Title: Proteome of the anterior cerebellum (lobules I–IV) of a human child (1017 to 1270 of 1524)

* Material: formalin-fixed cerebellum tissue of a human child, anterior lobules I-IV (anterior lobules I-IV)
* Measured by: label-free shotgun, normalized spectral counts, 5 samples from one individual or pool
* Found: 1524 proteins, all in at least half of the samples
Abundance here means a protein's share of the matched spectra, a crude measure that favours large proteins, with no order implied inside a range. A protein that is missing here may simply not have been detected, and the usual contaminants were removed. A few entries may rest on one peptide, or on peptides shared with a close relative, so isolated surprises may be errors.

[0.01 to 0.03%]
Symbol,Protein name
A0A0G2JLL6,Proline-rich transmembrane protein 2
ABHD14B,Putative protein-lysine deacylase ABHD14B
ACO1,Cytoplasmic aconitate hydratase
ADH5,Alcohol dehydrogenase class-3
AGL,Glycogen debranching enzyme
AHSG,Alpha-2-HS-glycoprotein
AIFM1,"Apoptosis-inducing factor 1, mitochondrial"
ALDH6A1,"Methylmalonate-semialdehyde/malonate-semialdehyde dehydrogenase [acylating], mitochondrial"
AP1G1,AP-1 complex subunit gamma-1
AP3D1,AP-3 complex subunit delta-1
AQP4,Aquaporin-4
ARHGDIA,Rho GDP-dissociation inhibitor 1
ARHGEF33,Rho guanine nucleotide exchange factor 33
ARL6IP5,PRA1 family protein 3
ARMT1,Damage-control phosphatase ARMT1
ATL1,Atlastin-1
ATP5F1EP2,"ATP synthase subunit epsilon-like protein, mitochondrial"
ATP5IF1,"ATPase inhibitor, mitochondrial"
ATP5PB,"ATP synthase peripheral stalk subunit b, mitochondrial"
ATP5PD,"ATP synthase peripheral stalk subunit d, mitochondrial"
ATP6V0C,V-type proton ATPase 16 kDa proteolipid subunit c
BANF1,Barrier-to-autointegration factor
BRINP1,BMP/retinoic acid-inducible neural-specific protein 1
C11orf54,Ester hydrolase C11orf54
C9,Complement component C9
CAB39,Calcium-binding protein 39
CAMK4,Calcium/calmodulin-dependent protein kinase type IV
CAP2,Adenylyl cyclase-associated protein 2
CAPN2,Calpain-2 catalytic subunit
CAPN5,Calpain-5
CASKIN1,Caskin-1
CDC42,Cell division control protein 42 homolog
CELF2,CUGBP Elav-like family member 2
CHAMP1,Chromosome alignment-maintaining phosphoprotein 1
CHD4,DNA helicase
CLMN,Calmin
CNTFR,Ciliary neurotrophic factor receptor subunit alpha
CNTN4,Contactin-4
CNTN6,Contactin-6
COA3,"Cytochrome c oxidase assembly factor 3 homolog, mitochondrial"
COL18A1,Collagen alpha-1(XVIII) chain
CORO2B,Coronin-2B
CPLX1,Complexin-1
CPNE1,Copine-1
CPPED1,Serine/threonine-protein phosphatase CPPED1
CRTAC1,Cartilage acidic protein 1
CRYL1,Lambda-crystallin homolog
CTSG,Cathepsin G
CUL2,Cullin-2
CYC1,"Cytochrome c1, heme protein, mitochondrial"
CYGB,Cytoglobin
DCTN2,Dynactin subunit 2
DDX39B,Spliceosome RNA helicase DDX39B
DHX9,ATP-dependent RNA helicase A
DIABLO,Diablo IAP-binding mitochondrial protein
DIP2B,Disco-interacting protein 2 homolog B
DIRAS2,GTP-binding protein Di-Ras2
DLAT,Acetyltransferase component of pyruvate dehydrogenase complex
DNAJB1,DnaJ homolog subfamily B member 1
DNM2,Dynamin-2
DPP3,Dipeptidyl peptidase 3
DPP7,Dipeptidyl peptidase 2
DTNA,Dystrobrevin alpha
DUT,"Deoxyuridine 5'-triphosphate nucleotidohydrolase, mitochondrial"
DYNC1I2,Cytoplasmic dynein 1 intermediate chain 2
DYNC1LI1,Cytoplasmic dynein 1 light intermediate chain 1
ECH1,"Delta(3,5)-Delta(2,4)-dienoyl-CoA isomerase, mitochondrial"
ECI1,"Enoyl-CoA delta isomerase 1, mitochondrial"
ECM1,Extracellular matrix protein 1
EIF2S1,Eukaryotic translation initiation factor 2 subunit 1
EIF3G,Eukaryotic translation initiation factor 3 subunit G
EIF4G2,Eukaryotic translation initiation factor 4 gamma 2
ENOPH1,Enolase-phosphatase E1
EPN1,Epsin-1
EPRS1,Bifunctional glutamate/proline--tRNA ligase
ERH,Enhancer of rudimentary homolog
ESD,S-formylglutathione hydrolase
FAH,Fumarylacetoacetase
FAM136A,Protein FAM136A
FBXO2,F-box only protein 2
FH,"Fumarate hydratase, mitochondrial"
FHIT,Bis(5'-adenosyl)-triphosphatase
FKBP1A,Peptidyl-prolyl cis-trans isomerase FKBP1A
FKBP2,Peptidylprolyl isomerase
FLOT2,Flotillin
GATD3B,"Glutamine amidotransferase-like class 1 domain-containing protein 3B, mitochondrial"
GFRA2,GDNF family receptor alpha-2
GM2A,Ganglioside GM2 activator
GNG2,Guanine nucleotide-binding protein subunit gamma
GNG3,Guanine nucleotide-binding protein G(I)/G(S)/G(O) subunit gamma-3
GNPDA1,Glucosamine-6-phosphate isomerase
GRIA2,Glutamate receptor 2
GRID2IP,Delphilin
GSDMA,Gasdermin-A
GSTP1,Glutathione S-transferase P
HDDC3,"Guanosine-3',5'-bis(diphosphate) 3'-pyrophosphohydrolase MESH1"
HEBP2,Heme-binding protein 2
HMGA1,High mobility group protein HMG-I/HMG-Y
HMOX2,Heme oxygenase 2
HNRNPAB,Heterogeneous nuclear ribonucleoprotein A/B
HNRNPM,Heterogeneous nuclear ribonucleoprotein M
HNRNPR,Heterogeneous nuclear ribonucleoprotein R
HSPA9,"Stress-70 protein, mitochondrial"
IDH3A,"Isocitrate dehydrogenase [NAD] subunit alpha, mitochondrial"
IDH3B,Isocitrate dehydrogenase
IGBP1,Immunoglobulin-binding protein 1
IGKV1D-33,Immunoglobulin kappa variable 1-33
IGKV2D-29,Immunoglobulin kappa variable 2D-29
INPP1,Inositol polyphosphate 1-phosphatase
IPO7,Importin-7
IQSEC1,IQ motif and SEC7 domain-containing protein 1
ITGA7,Integrin alpha-7
ITGAM,Integrin alpha-M
KBTBD11,Kelch repeat and BTB domain-containing protein 11
KCNA1,Potassium voltage-gated channel subfamily A member 1
KNG1,Kininogen-1
LAMP1,Lysosome-associated membrane glycoprotein 1
LAMTOR4,Ragulator complex protein LAMTOR4
LANCL2,LanC-like protein 2
LOC100653049,IF rod domain-containing protein
LRPAP1,Alpha-2-macroglobulin receptor-associated protein
LUM,Lumican
LYN,Tyrosine-protein kinase Lyn
MACF1,"Microtubule-actin cross-linking factor 1, isoforms 1/2/3/5"
MAGI2,"Membrane-associated guanylate kinase, WW and PDZ domain-containing protein 2"
MAOB,Amine oxidase [flavin-containing] B
MAT2A,S-adenosylmethionine synthase isoform type-2
MAT2B,Methionine adenosyltransferase 2 subunit beta
MDGA1,MAM domain-containing glycosylphosphatidylinositol anchor protein 1
ME1,NADP-dependent malic enzyme
MESD,LRP chaperone MESD
MPO,Myeloperoxidase
MPRIP,Myosin phosphatase Rho-interacting protein
MRAS,Ras-related protein M-Ras
MTDH,Protein LYRIC
MUC19,Mucin-19
MYDGF,Myeloid-derived growth factor
NDRG4,Protein NDRG4
NDUFS1,"NADH-ubiquinone oxidoreductase 75 kDa subunit, mitochondrial"
NDUFV2,"NADH dehydrogenase [ubiquinone] flavoprotein 2, mitochondrial"
NEO1,Neogenin
NFIA,Nuclear factor 1
NFYC,Nuclear transcription factor Y subunit gamma
NOLC1,Nucleolar and coiled-body phosphoprotein 1
NONO,Non-POU domain-containing octamer-binding protein
NQO2,Ribosyldihydronicotinamide dehydrogenase [quinone]
NUDT5,ADP-sugar pyrophosphatase
OGDH,Oxoglutarate dehydrogenase (succinyl-transferring)
OLFM1,Noelin
OPA1,"Dynamin-like 120 kDa protein, form S1"
OXSR1,Serine/threonine-protein kinase OSR1
PACS1,Phosphofurin acidic cluster sorting protein 1
PACS2,Phosphofurin acidic cluster sorting protein 2
PACSIN2,Protein kinase C and casein kinase substrate in neurons protein 2
PAFAH1B3,Platelet-activating factor acetylhydrolase IB subunit alpha1
PAXX,Protein PAXX
PCBD1,Pterin-4-alpha-carbinolamine dehydratase
PDCD6,Programmed cell death protein 6
PDLIM5,PDZ and LIM domain protein 5
PFDN6,Prefoldin subunit 6
PGM3,Phosphoacetylglucosamine mutase
PHF24,PHD finger protein 24
PHYHIPL,Phytanoyl-CoA hydroxylase-interacting protein-like
PICALM,Phosphatidylinositol-binding clathrin assembly protein
PKP4,Plakophilin-4
PLBD2,Putative phospholipase B-like 2
PLCL2,Inactive phospholipase C-like protein 2
PLD3,5'-3' exonuclease PLD3
PLXDC1,Plexin domain-containing protein 1
PLXNA4,Plexin-A4
PLXNB2,Plexin-B2
PPFIA3,Liprin-alpha-3
PPM1F,Protein phosphatase 1F
PPP2R5B,Serine/threonine-protein phosphatase 2A 56 kDa regulatory subunit beta isoform
PPT1,Palmitoyl-protein hydrolase 1
PRCP,Lysosomal Pro-X carboxypeptidase
PREPL,Prolyl endopeptidase-like
PRKAR2B,cAMP-dependent protein kinase type II-beta regulatory subunit
PSMB3,Proteasome subunit beta type-3
PSMC6,26S proteasome regulatory subunit 10B
PTGR1,15-oxoprostaglandin 13-reductase
PTPRD,Receptor-type tyrosine-protein phosphatase delta
PTPRG,Receptor-type tyrosine-protein phosphatase gamma
QPRT,Nicotinate-nucleotide pyrophosphorylase [carboxylating]
RAB8A,Ras-related protein Rab-8A
RABL6,Rab-like protein 6
RAD23A,UV excision repair protein RAD23 homolog A
RAD23B,UV excision repair protein RAD23 homolog B
RANBP1,Ran-specific GTPase-activating protein
RGS7,Regulator of G-protein signaling 7
RHOB,Rho-related GTP-binding protein RhoB
RIDA,2-iminobutanoate/2-iminopropanoate deaminase
RNPEP,Aminopeptidase B
RPL13A,Large ribosomal subunit protein uL13
RPL14,Large ribosomal subunit protein eL14
RPL23A,Large ribosomal subunit protein uL23
RPL28,Large ribosomal subunit protein eL28
RPL8,Large ribosomal subunit protein uL2
RPLP0,Large ribosomal subunit protein uL10
RPS15,Small ribosomal subunit protein uS19
RPS16,Small ribosomal subunit protein uS9
RRAS2,Ras-related protein R-Ras2
SARNP,SAP domain-containing ribonucleoprotein
SDR39U1,Epimerase family protein SDR39U1
SERPINF1,Pigment epithelium-derived factor
SEZ6L,SEZ6L protein
SF3B2,Splicing factor 3B subunit 2
SGCD,Delta-sarcoglycan
SH3BGRL3,SH3 domain-binding glutamic acid-rich-like protein 3
SKP1,S-phase kinase-associated protein 1
SLC1A4,Neutral amino acid transporter A
SLC2A1,"Solute carrier family 2, facilitated glucose transporter member 1"
SLC7A5,Large neutral amino acids transporter small subunit 1
SND1,Staphylococcal nuclease domain-containing protein 1
SNRPG,Small nuclear ribonucleoprotein G
SNX2,Sorting nexin-2
SNX5,Sorting nexin-5
SORL1,Sortilin-related receptor
SORT1,Sortilin
SRM,Spermidine synthase
SSB,Lupus La protein
STS,Steryl-sulfatase
SUMO2,Small ubiquitin-related modifier 2
SV2B,Synaptic vesicle glycoprotein 2B
SYT12,Synaptotagmin-12
SYT7,Synaptotagmin-7
TBCB,Tubulin-folding cofactor B
TCEA1,Transcription elongation factor A protein 1
THYN1,Thymocyte nuclear protein 1
TIMM50,Mitochondrial import inner membrane translocase subunit TIM50
TMEM132A,Transmembrane protein 132A
TMOD3,Tropomodulin-3
TNXB,Tenascin-X
TOM1L2,TOM1-like protein 2
TP53BP1,TP53-binding protein 1
TPP1,Tripeptidyl aminopeptidase
TPT1,Translationally-controlled tumor protein
TRAPPC4,Trafficking protein particle complex subunit
TRAPPC5,Trafficking protein particle complex subunit 5
TTR,Transthyretin
TUFM,"Elongation factor Tu, mitochondrial"
TXNDC12,Thioredoxin domain-containing protein 12
TXNL1,Thioredoxin-like protein 1
TYMP,Thymidine phosphorylase
UBE2I,SUMO-conjugating enzyme UBC9
UBE2K,Ubiquitin-conjugating enzyme E2 K
UQCRC1,"Cytochrome b-c1 complex subunit 1, mitochondrial"
UQCRC2,"Cytochrome b-c1 complex subunit 2, mitochondrial"
USP7,Ubiquitin carboxyl-terminal hydrolase 7
VARS1,Valine--tRNA ligase
VTI1B,Vesicle transport through interaction with t-SNAREs homolog 1B
WFS1,Wolframin
YKT6,Synaptobrevin homolog YKT6
ZC3H18,Zinc finger CCCH domain-containing protein 18